== CCDC43 (Coiled-coil domain-containing protein 43), Homo sapiens (entries 1 to 251 of 503) ==

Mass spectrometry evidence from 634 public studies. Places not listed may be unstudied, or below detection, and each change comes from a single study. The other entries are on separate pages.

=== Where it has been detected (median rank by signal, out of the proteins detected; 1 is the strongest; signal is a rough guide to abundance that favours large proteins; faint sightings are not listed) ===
* myotubes | no. 520 of 4800 (1 study)
* exocrine pancreas parenchyma | no. 870 of 5900 (1 study)
* Flp-In T-REx 293 cells | no. 1300 of 8300 (1 study)
* chorionic villus | no. 410 of 680 (1 study)
* left ventricle myocardium | no. 1000 of 2800 (1 study)
* OMM2.5 cells | no. 1100 of 3400 (1 study)
* trophectoderm-like cells | no. 1900 of 8600 (1 study)
* imBMEP-A cells | no. 1200 of 3500 (1 study)
* A549-hACE2 cells (Homo sapiens with Severe acute respiratory syndrome coronavirus 2) | no. 1700 of 6700 (1 study)
* A1847 cells | no. 1400 of 4400 (1 study)
* A549-hACE2 cells | no. 1800 of 6700 (1 study)
* T24 cells | no. 1700 of 6100 (2 studies, 730 to 2700)
* HaCaT cells (Homo sapiens with Human alphaherpesvirus 1) | no. 1800 of 6600 (1 study)
* RC-K8 cells | no. 2100 of 7800 (1 study)
* PSN1 cells | no. 2200 of 8900 (1 study)
* cultured breast cell line | no. 2000 of 6900 (1 study)
* mammary epithelial and breast cancer cell lines | no. 1600 of 4300 (1 study)
* SK-MEL-28 cells | no. 2600 of 11000 (1 study)
* A431 cells | no. 1900 of 6200 (2 studies, 1700 to 2100)
* HEK293T cells (Homo sapiens with Severe acute respiratory syndrome coronavirus 2) | no. 1800 of 5200 (1 study)
* MEL202 R625G-DEG cells | no. 2200 of 7900 (1 study)
* Jurkat cells | no. 2000 of 6500 (13 studies, middle half 1800 to 2800)
* OCI-Ly1 cells | no. 2200 of 7900 (1 study)
* AMO-1 cells | no. 1600 of 3900 (2 studies)
* QBI-293 cells | no. 2100 of 7000 (1 study)
* BeWo b30 cells | no. 1700 of 4000 (1 study)
* H4 neuroglioma cells | no. 1600 of 3500 (1 study)
* MOLM-13 cells | no. 2300 of 7600 (2 studies, 1800 to 2800)
* Flp-In 293 cells | no. 2300 of 7700 (1 study)
* SCC61 cells | no. 1500 of 3300 (1 study)
* T47D cells | no. 2000 of 5600 (5 studies, 1700 to 2400)
* NT2 cells | no. 2100 of 6100 (2 studies, 1300 to 2900)
* MCF10A cells | no. 2300 of 7300 (4 studies, 1800 to 3300)
* iPSC-derived midbrain progenitor cells | no. 2200 of 6700 (1 study)
* frontal cortex | no. 2000 of 5300 (2 studies, 1700 to 2200)
* HEK293 cells | no. 2200 of 6800 (37 studies, middle half 1600 to 3200)
* leukemic stem/progenitor cells | no. 2400 of 7800 (1 study)
* telencephalic organoids | no. 2100 of 5900 (1 study)
* entorhinal cortex | no. 1900 of 4800 (1 study)
* GP2d cells | no. 2200 of 6200 (1 study)
* HMy2.C1R cells | no. 2400 of 7700 (1 study)
* mobilized peripheral blood CD34+ cells | no. 2500 of 8300 (1 study)
* blastocyst | no. 2100 of 5800 (1 study)
* OCI cells | no. 1500 of 2900 (1 study)
* NCI-H1975 cells | no. 2500 of 7900 (1 study)
* BLM cells | no. 2500 of 7700 (1 study)
* hematopoietic stem cells | no. 1700 of 3500 (1 study)
* intestinal epithelial cell monolayers | no. 2100 of 5500 (1 study)
* OCI-AML3 cells | no. 1900 of 4500 (2 studies, 970 to 2900)
* KM12 cells | no. 1900 of 4300 (1 study)
* HEK293 Flp-In cells | no. 2700 of 8400 (1 study)
* BE(2)-C cells | no. 2200 of 5400 (2 studies, 970 to 3400)
* BEAS-2B cells | no. 2100 of 5100 (2 studies, 1500 to 2700)
* MCF7-TR cells | no. 1600 of 3100 (1 study)
* SK-MEL-147 cells | no. 2600 of 8000 (1 study)
* SW480 and SW620 cells | no. 1800 of 3700 (1 study)
* H1299 cells | no. 2500 of 7300 (3 studies, 2300 to 4100)
* parietal cortex | no. 1800 of 3700 (1 study)
* HEK293T cells | no. 2200 of 5600 (38 studies, middle half 1900 to 2800)
* HEK293A cells | no. 2000 of 4400 (1 study)
* EGI-1 cells | no. 2300 of 5800 (1 study)
* colon cancer cells | no. 2400 of 6100 (1 study)
* KM12SM cells | no. 2500 of 6700 (1 study)
* glioblastoma cells | no. 2900 of 8700 (2 studies, 2400 to 3300)
* coronary artery endothelial cells | no. 2100 of 4700 (3 studies, 1900 to 3100)
* K562 cells | no. 2600 of 6900 (16 studies, middle half 2000 to 3300)
* iPSC-derived cardiac cells | no. 2600 of 6800 (1 study)
* THP-1 cells | no. 2400 of 6000 (11 studies, middle half 2200 to 2600)
* LX-2 cells | no. 2700 of 7300 (2 studies, 1900 to 3400)
* lymphoma cell lines | no. 3000 of 9100 (1 study)
* PL-21 cells | no. 2400 of 5700 (1 study)
* HCT-15 cells | no. 2400 of 5900 (2 studies, 2300 to 2500)
* PLB-985 cells | no. 2400 of 5900 (1 study)
* H460 cells | no. 2600 of 6500 (1 study)
* T-REx-293 cells | no. 2700 of 7100 (2 studies, 2500 to 2800)
* platelets | no. 2000 of 3800 (2 studies, 1600 to 2300)
* SQ20B cells | no. 1800 of 3200 (1 study)
* KM12C cells | no. 2600 of 6800 (1 study)
* RERF-LC-KJ cells | no. 1800 of 3300 (1 study)
* OCI-AML2 cells | no. 2300 of 5200 (2 studies, 1700 to 2900)
* A549-ACE2 cells (Homo sapiens with Severe acute respiratory syndrome coronavirus 2) | no. 2400 of 5700 (3 studies, 2200 to 3400)
* 1321N1 cells | no. 3400 of 11000 (1 study)
* fibroblasts (Homo sapiens with Murine respirovirus) | no. 2800 of 7300 (1 study)
* microglia | no. 2800 of 7200 (1 study)
* perirhinal cortex | no. 2300 of 4900 (1 study)
* peripheral blood mononuclear cells | no. 2600 of 6300 (3 studies, 2200 to 3900)
* embryonic stem cells | no. 2900 of 8100 (4 studies, 960 to 3800)
* stem cell-derived cerebral organoids | no. 2400 of 5600 (1 study)
* melanoma | no. 2800 of 7300 (3 studies, 1500 to 4900)
* 293T cells (Homo sapiens with Severe acute respiratory syndrome coronavirus 2) | no. 2900 of 7600 (1 study)
* differentiated neural progenitor cells | no. 2500 of 5900 (1 study)
* skeletal muscle | no. 2200 of 4400 (2 studies)
* T-ALL cells | no. 2900 of 7500 (1 study)
* Calu-3 cells (Homo sapiens with Severe acute respiratory syndrome coronavirus 2) | no. 2900 of 7400 (3 studies, 2700 to 4700)
* KG-1a cells | no. 2600 of 6000 (1 study)
* NALM-6 cells | no. 3000 of 8100 (1 study)
* LM2 cells | no. 2900 of 7400 (1 study)
* SIG-M5 cells | no. 2600 of 5800 (1 study)
* HaCaT cells | no. 3100 of 8400 (3 studies, 1900 to 4300)
* RD cells (Homo sapiens with Enterovirus A71) | no. 1700 of 2600 (1 study)
* SK-BR-3 cells | no. 2500 of 5700 (2 studies, 1700 to 3400)
* HAP1 cells | no. 2900 of 7100 (10 studies, middle half 2300 to 3400)
* PC-3 cells | no. 2900 of 7200 (6 studies, 2200 to 3200)
* SW620 cells | no. 2800 of 6800 (3 studies, 2700 to 3500)
* Mono-Mac-6 cells | no. 2600 of 6000 (1 study)
* CA1 region of hippocampus | no. 2500 of 5300 (1 study)
* U251 cells | no. 2500 of 5400 (3 studies, 2000 to 3400)
* 293T cells | no. 3000 of 7600 (1 study)
* SET-2 cells | no. 2600 of 5900 (1 study)
* HL-60 cells | no. 2600 of 5500 (2 studies, 2000 to 3200)
* EOL-1 cells | no. 2600 of 5900 (1 study)
* Ramos cells | no. 2600 of 5500 (4 studies, 2000 to 3200)
* BT-549 cells | no. 2900 of 7200 (2 studies, 2500 to 3400)
* U1 cells (Homo sapiens with Human immunodeficiency virus 1) | no. 2800 of 6400 (1 study)
* MM6 cells | no. 2700 of 5900 (1 study)
* U2OS cells | no. 2900 of 7000 (10 studies, middle half 2700 to 3300)
* A2780 cells | no. 3000 of 7300 (3 studies, 2900 to 3200)
* U937 cells | no. 2700 of 5800 (5 studies, 830 to 3100)
* urothelial cells | no. 3000 of 7500 (1 study)
* H9 embryonic stem cells | no. 2400 of 4600 (1 study)
* Merkel cell carcinoma xenograft tumor (Homo sapiens with Mus musculus) | no. 3600 of 11000 (1 study)
* fibroblasts (Homo sapiens with human cytomegalovirus) | no. 2900 of 6600 (1 study)
* A431/CCKBR cells | no. 2100 of 3500 (1 study)
* MCF-7 cells | no. 2800 of 6500 (18 studies, middle half 2400 to 3200)
* MDA-MB-468 cells | no. 2900 of 6700 (3 studies, 2700 to 4800)
* H1792 cells | no. 1900 of 2900 (1 study)
* blood platelets | no. 2100 of 3700 (2 studies, 1800 to 2500)
* induced pluripotent stem cells | no. 3100 of 7800 (9 studies, middle half 2900 to 3200)
* monocyte-derived macrophages | no. 2500 of 5000 (4 studies, 660 to 3100)
* iPSC-derived microglia | no. 2900 of 6500 (1 study)
* NB4 cells | no. 2700 of 6000 (1 study)
* urothelial cells (Homo sapiens with BK polyomavirus) | no. 3100 of 7500 (1 study)
* SK-MEL-239 cells | no. 2400 of 4700 (1 study)
* DLD-1 cells | no. 3200 of 7800 (4 studies, 500 to 4600)
* ME-1 cells | no. 2700 of 5800 (1 study)
* LNCaP AI cells | no. 2900 of 6700 (1 study)
* A549 cells (Homo sapiens with Influenza B virus) | no. 2600 of 5300 (1 study)
* lung | no. 3400 of 8800 (3 studies, 3300 to 3600)
* A549-ACE2 cells | no. 2700 of 5700 (3 studies, 2200 to 3200)
* AML cells | no. 2800 of 6200 (2 studies, 2100 to 3600)
* KG-1 cells | no. 2800 of 6000 (1 study)
* hTERT RPE-1 cells | no. 3200 of 7800 (2 studies, 3000 to 3500)
* LPS141 cells | no. 3000 of 6600 (1 study)
* choroid plexus organoids | no. 2900 of 6300 (1 study)
* JJN-3 cells | no. 3300 of 8400 (1 study)
* RS4;11 cells | no. 2800 of 5800 (1 study)
* CaOV3 cells | no. 2600 of 5000 (1 study)
* BT-474 cells | no. 2900 of 6100 (3 studies, 2200 to 3400)
* HepG2 cells | no. 3100 of 7200 (15 studies, middle half 2500 to 3800)
* MEG-01 cells | no. 3100 of 7300 (2 studies, 2700 to 3500)
* hippocampus | no. 2500 of 4700 (2 studies, 2300 to 2800)
* LP-1 cells | no. 3300 of 8100 (1 study)
* MOLT-4 cells | no. 2700 of 5600 (2 studies, 2100 to 3400)
* UT-7 cells | no. 2800 of 5900 (1 study)
* SK-OV-3 cells | no. 2400 of 4400 (2 studies, 2400 to 2500)
* foreskin fibroblasts | no. 3100 of 7200 (1 study)
* HT-29 cells | no. 3400 of 8300 (4 studies, 880 to 4900)
* SUM159PT cells | no. 2800 of 5600 (5 studies, 2300 to 3300)
* iPSC-derived cardiomyocyte differentiation culture | no. 2400 of 4400 (1 study)
* cervical squamous cell carcinoma cells | no. 2900 of 6300 (1 study)
* JSQ-3 cells | no. 2100 of 3300 (1 study)
* glioma stem cells | no. 3400 of 8500 (2 studies, 2600 to 4300)
* COR-L24 cells | no. 3400 of 8500 (1 study)
* cancer-associated fibroblasts | no. 3000 of 6400 (1 study)
* MCF7 and T47D cells | no. 3200 of 7400 (1 study)
* A375 cells | no. 2900 of 6000 (12 studies, middle half 2300 to 3300)
* NIH:OVCAR-3 cells | no. 2600 of 4900 (1 study)
* OECM-1 cells | no. 3000 of 6700 (1 study)
* AC16 cells | no. 3000 of 6500 (2 studies, 2900 to 3100)
* MD55A3 cells | no. 3300 of 7700 (1 study)
* urothelial tumor cells | no. 2300 of 3700 (1 study)
* OCI-AML5 cells | no. 2900 of 5900 (1 study)
* HEL cells | no. 2800 of 5500 (1 study)
* SK-N-BE(2) cells | no. 3000 of 6600 (2 studies, 2600 to 3500)
* A549 cells (Homo sapiens with Influenza A virus) | no. 3200 of 7100 (4 studies, 2600 to 5900)
* skin-derived mast cells | no. 2400 of 4100 (1 study)
* 22Rv1 cells | no. 2700 of 5200 (5 studies, 2100 to 4300)
* cholangiocytes | no. 3300 of 7500 (1 study)
* HMEC-1 cells | no. 2200 of 3300 (1 study)
* trophoblast stem cells | no. 2700 of 5200 (2 studies, 2600 to 2900)
* iPSC-derived astrocytes | no. 3200 of 6900 (2 studies, 3000 to 3300)
* premotor cortex | no. 2300 of 3700 (1 study)
* SKOV3-IP1 cells | no. 3000 of 6300 (1 study)
* HUVEC-CS cells | no. 2900 of 5900 (1 study)
* HK-2 cells (Homo sapiens with Severe acute respiratory syndrome coronavirus 2) | no. 2500 of 4300 (1 study)
* A549 cells | no. 3300 of 7300 (17 studies, middle half 2800 to 3600)
* HEL92.1.7 cells | no. 2900 of 5800 (1 study)
* SW480 cells | no. 3300 of 7400 (6 studies, 2600 to 5300)
* pericytes (Homo sapiens with Human immunodeficiency virus 1 with Severe acute respiratory syndrome coronavirus 2) | no. 3100 of 6500 (1 study)
* SKM-1 cells | no. 3000 of 6000 (1 study)
* dental pulp stem cells | no. 2500 of 4400 (1 study)
* embryoid bodies | no. 3300 of 7200 (1 study)
* Expi293F cells | no. 2200 of 3400 (1 study)
* fibroblasts | no. 3000 of 6000 (4 studies, 2600 to 4600)
* OVCAR-8 cells | no. 3100 of 6300 (2 studies, 2600 to 3500)
* MM.1S cells | no. 3000 of 5900 (7 studies, 1800 to 3700)
* exocrine pancreas | no. 2900 of 5800 (2 studies, 2700 to 3200)
* MV4-11 cells | no. 3100 of 6300 (6 studies, 1800 to 4100)
* MDA-MB-231 cells | no. 3000 of 6000 (18 studies, middle half 2500 to 3300)
* THP-1 macrophages | no. 2700 of 4900 (7 studies, 570 to 4000)
* Caco-2 cells (Homo sapiens with Severe acute respiratory syndrome coronavirus 2) | no. 2800 of 5100 (4 studies, 2100 to 4300)
* brain | no. 2700 of 4700 (3 studies, 1700 to 3600)
* skin | no. 2700 of 5000 (2 studies, 2400 to 3000)
* HCT116 cells | no. 3200 of 6700 (17 studies, middle half 2900 to 3500)
* enteroids | no. 3100 of 6300 (1 study)
* pericytes (Homo sapiens with Severe acute respiratory syndrome coronavirus 2) | no. 3100 of 6500 (1 study)
* cancer cell lines | no. 3200 of 6600 (1 study)
* cultured cancer cells | no. 3600 of 8300 (1 study)
* HFFF-TERT fibroblasts | no. 3200 of 6900 (2 studies, 3100 to 3300)
* HMC3 cells | no. 3500 of 8100 (2 studies, 3500 to 3600)
* ML-2 cells | no. 3000 of 5800 (1 study)
* OV81.2 cells | no. 3300 of 7200 (1 study)
* induced neurons | no. 3700 of 8700 (2 studies, 3400 to 4000)
* Caco-2 cells | no. 2800 of 5200 (5 studies, 2600 to 4400)
* MDA-MB-231-LM2 cells | no. 2900 of 5600 (1 study)
* T cells | no. 2900 of 5300 (2 studies, 2700 to 3000)
* Ewing sarcoma cells | no. 3400 of 7300 (1 study)
* KYSE-270 cells | no. 3600 of 8300 (1 study)
* LOUCY cells | no. 2400 of 3600 (1 study)
* KARPAS-45 cells | no. 2300 of 3400 (1 study)
* iPSC-derived midbrain dopaminergic neurons | no. 3300 of 6800 (2 studies, 2900 to 3700)
* prostate cancer cells | no. 3600 of 8400 (2 studies, 3500 to 3800)
* LS1034 cells | no. 3600 of 7900 (1 study)
* SK-N-BE(2)-C cells | no. 2800 of 4700 (1 study)
* epidermis of skin equivalent | no. 2400 of 3700 (1 study)
* AsPC-1 cells | no. 2500 of 4000 (1 study)
* HFFF-TERT fibroblasts (Homo sapiens with Vaccinia virus) | no. 3400 of 6900 (2 studies, 3200 to 3500)
* RKO cells | no. 3400 of 7100 (4 studies, 2400 to 3900)
* pluripotent stem cells | no. 3100 of 5600 (1 study)
* vertebra | no. 3100 of 5700 (1 study)
* Kasumi-1 cells | no. 2700 of 4500 (3 studies, 1300 to 3200)
* urothelial tumoroids | no. 2500 of 3800 (1 study)
* HT-1080 cells | no. 2900 of 5000 (5 studies, 1100 to 5100)
* MIA PaCa-2 cells | no. 3200 of 6100 (8 studies, middle half 2400 to 3700)
* monocyte-derived mature dendritic cells (Homo sapiens with Human alphaherpesvirus 1) | no. 2500 of 3900 (1 study)
* esophagus | no. 2800 of 4600 (2 studies, 2300 to 3200)
* colorectal cancer organoids | no. 3200 of 6200 (1 study)
* DU145 cells | no. 3200 of 6200 (2 studies, 3000 to 3400)
* Panc 10.05 cells | no. 3000 of 5500 (1 study)
* NB1 cells | no. 3700 of 8300 (2 studies, 3100 to 4300)
* JHOC-5 cells | no. 3400 of 6900 (2 studies, 2400 to 4300)
* HFFF2 cells (Homo sapiens with Human betaherpesvirus 5) | no. 3400 of 6800 (1 study)
* HFFF-TERT fibroblasts (Homo sapiens with human cytomegalovirus) | no. 3100 of 5800 (1 study)
* SD-1 cells | no. 3100 of 5700 (1 study)
* cortical organoids | no. 3000 of 5400 (2 studies, 2200 to 3900)
* Huh7 xenograft tumor (Homo sapiens with Mus musculus) | no. 2700 of 4400 (1 study)
* luminal progenitor cells | no. 3100 of 5800 (1 study)
* THP-1 cells (Homo sapiens with Semliki Forest virus) | no. 2900 of 4900 (1 study)
* 1BR3-hTERT cells | no. 3600 of 7400 (1 study)
* pancreatic cancer cell lines | no. 2400 of 3500 (1 study)
* OPM-2 cells | no. 3700 of 8100 (1 study)